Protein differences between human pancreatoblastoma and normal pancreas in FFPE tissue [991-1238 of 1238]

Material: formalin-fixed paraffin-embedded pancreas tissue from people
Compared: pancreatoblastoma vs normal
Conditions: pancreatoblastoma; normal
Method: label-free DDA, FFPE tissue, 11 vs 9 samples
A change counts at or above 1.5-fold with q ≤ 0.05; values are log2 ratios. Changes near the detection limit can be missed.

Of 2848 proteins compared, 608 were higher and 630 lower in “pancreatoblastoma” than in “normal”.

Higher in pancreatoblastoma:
NRBP1 [Q9UHY1]; +0.8, q=0.001
C4B [P0C0L5]; +0.8, q=0.03
A2M [P01023]; +0.8, q=0.01
NAP1L4 [Q99733]; +0.8, q=7e-05
RECQL [P46063]; +0.8, q=0.0001
NT5C [Q8TCD5]; +0.8, q=0.0002
PGD [P52209]; +0.8, q=0.0002
ABRACL [Q9P1F3]; +0.8, q=0.01
PRPH [P41219]; +0.8, q=0.04
PDAP1 [Q13442]; +0.8, q=0.001
YBX1 [P67809]; +0.8, q=0.0002
RAC2 [P15153]; +0.8, q=0.0004
PPP3CA [Q08209]; +0.8, q=0.003
LYPLA1 [O75608]; +0.8, q=0.0005
SF1 [Q15637]; +0.8, q=0.0002
MRPS34 [P82930]; +0.8, q=0.02
SNX1 [Q13596]; +0.8, q=8e-05
PSMB8 [P28062]; +0.8, q=0.04
JUP [P14923]; +0.8, q=0.006
SNX3 [O60493]; +0.8, q=0.001
TUBA1A/TUBA3D/TUBA3C/… [Q71U36]; +0.8, q=0.002
ADPGK [Q9BRR6]; +0.8, q=0.001
CRIP2 [P52943]; +0.8, q=0.003
GYS1 [P13807]; +0.8, q=0.004
WDR82 [Q6UXN9]; +0.7, q=0.004
HNRNPR [O43390]; +0.7, q=0.0004
ME2 [P23368]; +0.7, q=0.002
MAP1S [Q66K74]; +0.7, q=0.009
SRP9 [P49458]; +0.7, q=0.001
TMED1 [Q13445]; +0.7, q=0.04
FIP1L1 [Q6UN15]; +0.7, q=0.05
COPS7B [Q9H9Q2]; +0.7, q=0.009
PGM2 [Q96G03]; +0.7, q=0.0007
PPP1CA [P62136]; +0.7, q=4e-06
MSI2 [Q96DH6]; +0.7, q=0.03
EFTUD2 [Q15029]; +0.7, q=0.002
SRSF5 [Q13243]; +0.7, q=0.001
PNN [Q9H307]; +0.7, q=0.002
ASAH1 [B1B5S8]; +0.7, q=0.006
ACP1 [P24666]; +0.7, q=0.03
B2R5B6, Histone H2A; +0.7, q=0.01
LMNB1 [P20700]; +0.7, q=0.04
SH3BGRL [O75368]; +0.7, q=0.001
CFL1 [P23528]; +0.7, q=0.004
DHX15 [O43143]; +0.7, q=0.0001
FTO [Q9C0B1]; +0.7, q=0.002
RHOG [P84095]; +0.7, q=0.03
SMU1 [Q2TAY7]; +0.7, q=0.0002
ACTR2 [P61160]; +0.7, q=0.0004
PIN1 [Q13526]; +0.7, q=0.009
PSME3 [P61289]; +0.7, q=0.0008
MRPL38 [Q96DV4]; +0.7, q=0.02
SNRNP200 [O75643]; +0.7, q=0.04
HUWE1 [Q7Z6Z7]; +0.7, q=0.0008
PSMB2 [P49721]; +0.7, q=0.0007
VDAC3 [Q9Y277]; +0.7, q=0.004
AGK [Q53H12]; +0.7, q=0.02
EEA1 [Q15075]; +0.7, q=0.02
AGPS [O00116]; +0.7, q=0.04
UNC45A [Q9H3U1]; +0.7, q=0.02
B7Z8Y3, Double-stranded RNA-specific adenosine deaminase; +0.7, q=0.03
CTPS2 [Q9NRF8]; +0.7, q=0.02
DNAJC8 [O75937]; +0.7, q=0.004
LBR [Q14739]; +0.7, q=0.03
PPIH [O43447]; +0.7, q=0.02
MRE11 [P49959]; +0.7, q=0.0008
MRPL46 [Q9H2W6]; +0.7, q=0.03
RTCA [O00442]; +0.7, q=9e-05
LAMP2 [P13473]; +0.7, q=0.05
PPM1F [P49593]; +0.7, q=0.02
UBE2K [P61086]; +0.7, q=0.001
RANBP1 [P43487]; +0.7, q=0.0007
USP9X [Q93008]; +0.7, q=0.002
MFF [Q9GZY8]; +0.7, q=0.01
CTBP1 [Q13363]; +0.7, q=0.0003
EIF4A3 [P38919]; +0.7, q=1e-05
UBA3 [Q8TBC4]; +0.7, q=0.04
PPME1 [Q9Y570]; +0.7, q=0.005
EWSR1 [Q01844]; +0.7, q=0.002
DDX19A [Q9NUU7]; +0.7, q=0.003
RALA [P11233]; +0.6, q=0.002
NUP93 [Q8N1F7]; +0.6, q=0.02
H3-7 [Q5TEC6]; +0.6, q=0.007
B4DLK7, Inactive C-alpha-formylglycine-generating enzyme 2; +0.6, q=0.03
F11R [Q9Y624]; +0.6, q=0.05
UBE2N [P61088]; +0.6, q=0.0005
RANBP3 [Q9H6Z4]; +0.6, q=0.002
HACD3 [Q9P035]; +0.6, q=0.006
PLRG1 [O43660]; +0.6, q=0.01
HNRNPA3 [P51991]; +0.6, q=0.0002
GSN [P06396]; +0.6, q=0.04
BTF3 [P20290]; +0.6, q=0.002
PDCD6 [O75340]; +0.6, q=0.02
SRI [P30626]; +0.6, q=0.0006
PDCD10 [Q9BUL8]; +0.6, q=0.003
GET3 [O43681]; +0.6, q=0.05
CRKL [P46109]; +0.6, q=0.01
GMFB [P60983]; +0.6, q=0.006
TRAP1 [Q12931]; +0.6, q=0.04
GNAQ [P50148]; +0.6, q=0.003
MRPS7 [Q9Y2R9]; +0.6, q=0.04
PRPF19 [Q9UMS4]; +0.6, q=0.01
ADD3 [Q9UEY8]; +0.6, q=0.004
PSMD9 [O00233]; +0.6, q=0.02
RAB3GAP2 [Q9H2M9]; +0.6, q=0.02
PCNP [Q8WW12]; +0.6, q=0.0004
HNRNPUL2 [Q1KMD3]; +0.6, q=0.001
XPO7 [Q9UIA9]; +0.6, q=0.02
MAPRE1 [Q15691]; +0.6, q=0.007
SNAP23 [O00161]; +0.6, q=0.002
CTNNBL1 [Q8WYA6]; +0.6, q=0.009
S100A4 [P26447]; +0.6, q=0.02
MTREX [P42285]; +0.6, q=0.02
XRCC6 [P12956]; +0.6, q=0.01
HDGF [P51858]; +0.6, q=0.008
NCSTN [Q92542]; +0.6, q=0.0009
BANF1 [O75531]; +0.6, q=0.003
TOMM40 [O96008]; +0.6, q=0.008
PLXNB2 [O15031]; +0.6, q=0.03
TIMM50 [Q3ZCQ8]; +0.6, q=0.0003
CTSA [P10619]; +0.6, q=0.05
BAG6 [P46379]; +0.6, q=0.003

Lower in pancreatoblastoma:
HBS1L [Q9Y450]; -0.8, q=0.007
MARS1 [P56192]; -0.8, q=0.001
NDUFV2 [P19404]; -0.8, q=0.0003
MFGE8 [Q08431]; -0.8, q=0.04
CD99 [P14209]; -0.8, q=0.007
YKT6 [O15498]; -0.8, q=8e-05
RPL7 [P18124]; -0.8, q=0.0001
RPS11 [P62280]; -0.8, q=0.002
BPNT2 [Q9NX62]; -0.8, q=0.008
EIF3M [Q7L2H7]; -0.8, q=0.0001
UBE2L3 [P68036]; -0.8, q=0.007
APPL1 [Q9UKG1]; -0.8, q=0.02
ERP44 [Q9BS26]; -0.8, q=2e-05
COPE [O14579]; -0.8, q=0.0001
SLC25A5 [P05141]; -0.8, q=0.003
SAR1A [Q9NR31]; -0.8, q=0.0002
DCTN1 [Q14203]; -0.8, q=0.003
NDUFS1 [P28331]; -0.8, q=0.01
CAV1 [Q03135]; -0.8, q=0.03
HADHB [P55084]; -0.8, q=0.0006
TSTD1 [Q8NFU3]; -0.8, q=0.04
EIF2B1 [Q14232]; -0.8, q=0.002
CTNND1 [O60716]; -0.8, q=0.006
AFG3L2 [Q9Y4W6]; -0.8, q=5e-05
DHRS7B [Q6IAN0]; -0.8, q=0.003
LARS1 [Q9P2J5]; -0.8, q=0.003
RPS14 [P62263]; -0.7, q=0.008
PYCR2 [Q96C36]; -0.7, q=0.01
RPL27A [P46776]; -0.7, q=0.004
EIF4A2 [Q14240]; -0.7, q=0.0002
GOT2 [P00505]; -0.7, q=0.002
FNDC3A [Q9Y2H6]; -0.7, q=0.007
STT3B [Q8TCJ2]; -0.7, q=0.0003
NDUFB3 [O43676]; -0.7, q=0.05
PLPBP [O94903]; -0.7, q=0.002
HDHD2 [Q9H0R4]; -0.7, q=0.01
NDUFB9 [Q9Y6M9]; -0.7, q=0.01
OGDH [Q02218]; -0.7, q=0.001
RPLP0 [P05388]; -0.7, q=0.0002
TUFM [P49411]; -0.7, q=0.002
HPCAL1/HPCA [P37235]; -0.7, q=0.005
TMC4 [Q7Z404]; -0.7, q=0.006
TKFC [Q3LXA3]; -0.7, q=0.02
RPL11 [P62913]; -0.7, q=0.002
PPA1 [Q15181]; -0.7, q=0.03
STIM1 [Q13586]; -0.7, q=0.006
GOLT1B [Q9Y3E0]; -0.7, q=0.006
RPL12 [P30050]; -0.7, q=0.0009
NDUFA5 [Q16718]; -0.7, q=0.001
TXNDC5 [Q8NBS9]; -0.7, q=0.0007
NNT [Q13423]; -0.7, q=0.01
RPL13 [P26373]; -0.7, q=0.0006
RPL15 [P61313]; -0.7, q=0.009
MLYCD [O95822]; -0.7, q=0.03
AP3D1 [O14617]; -0.7, q=5e-05
NIBAN2 [Q96TA1]; -0.7, q=0.01
ATP13A1 [Q9HD20]; -0.7, q=0.002
GOT1 [P17174]; -0.7, q=0.003
VPS45 [Q9NRW7]; -0.7, q=0.001
TRIM25 [Q14258]; -0.7, q=0.002
SPAG9 [O60271]; -0.7, q=0.003
DDRGK1 [Q96HY6]; -0.7, q=0.0003
MYCBP [Q99417]; -0.7, q=0.03
AK2 [P54819]; -0.7, q=0.02
DLG1 [Q12959]; -0.7, q=0.007
GPHN [Q9NQX3]; -0.7, q=0.04
MTMR12 [Q9C0I1]; -0.7, q=0.006
RPS4X [P62701]; -0.7, q=0.004
ILVBL [A1L0T0]; -0.7, q=0.003
ARHGEF10L [Q9HCE6]; -0.7, q=0.02
RPS27 [P42677]; -0.7, q=0.003
EIF5B [O60841]; -0.7, q=0.02
SLC39A11 [Q8N1S5]; -0.7, q=0.005
TATDN1 [Q6P1N9]; -0.7, q=0.005
RPS2 [P15880]; -0.7, q=0.0005
EIF2B4 [Q9UI10]; -0.7, q=0.005
ELMOD2 [Q8IZ81]; -0.7, q=0.002
KTN1 [Q86UP2]; -0.7, q=0.02
AP3M1 [Q9Y2T2]; -0.7, q=0.001
RER1 [O15258]; -0.7, q=0.004
ASL [P04424]; -0.7, q=0.007
NAXD [Q8IW45]; -0.7, q=0.03
CYB5R1 [Q9UHQ9]; -0.7, q=0.0007
SKIC2 [Q15477]; -0.7, q=0.02
EIF3J [O75822]; -0.7, q=0.005
RPS9 [P46781]; -0.7, q=0.001
ALDH2 [P05091]; -0.7, q=0.04
RPS3 [P23396]; -0.6, q=0.002
HEATR5B [Q9P2D3]; -0.6, q=0.04
EIF3E [P60228]; -0.6, q=0.0003
UQCRC1 [P31930]; -0.6, q=0.006
DNAJC11 [Q9NVH1]; -0.6, q=0.0002
CYCS [P99999]; -0.6, q=0.02
RPS7 [P62081]; -0.6, q=0.004
RPS24 [P62847]; -0.6, q=0.005
RPS10 [A0A1W2PQS6]; -0.6, q=0.009
QARS1 [P47897]; -0.6, q=3e-05
UGP2 [Q16851]; -0.6, q=0.01
SCFD2 [Q8WU76]; -0.6, q=0.003
KLC4 [Q9NSK0]; -0.6, q=0.009
GORASP2 [Q9H8Y8]; -0.6, q=0.006
NDUFA7 [O95182]; -0.6, q=0.002
DNPH1 [O43598]; -0.6, q=0.008
PARK7 [Q99497]; -0.6, q=7e-05
DECR1 [Q16698]; -0.6, q=0.02
EIF3L [Q9Y262]; -0.6, q=0.0005
OLA1 [Q9NTK5]; -0.6, q=0.0009
RPL37A [P61513]; -0.6, q=0.02
RPS6 [P62753]; -0.6, q=0.003
RPS29 [P62273]; -0.6, q=0.02
NDUFS6 [O75380]; -0.6, q=0.002
TMED4 [Q7Z7H5]; -0.6, q=0.02
RPL30 [P62888]; -0.6, q=0.004
MPST [P25325]; -0.6, q=0.01
RPL19 [P84098]; -0.6, q=0.002
NDUFV1 [P49821]; -0.6, q=0.004
EIF4G1 [Q04637]; -0.6, q=0.003
SEC11A [P67812]; -0.6, q=0.002
EIF5 [P55010]; -0.6, q=0.0008
RUFY1 [Q96T51]; -0.6, q=0.03
COX2 [Q8HNR6]; -0.6, q=0.04
PRKACB [P22694]; -0.6, q=0.02
EIF3H [O15372]; -0.6, q=0.004
MDH2 [P40926]; -0.6, q=0.01
RARS1 [P54136]; -0.6, q=0.004
RPL14 [Q6IPH7]; -0.6, q=0.0002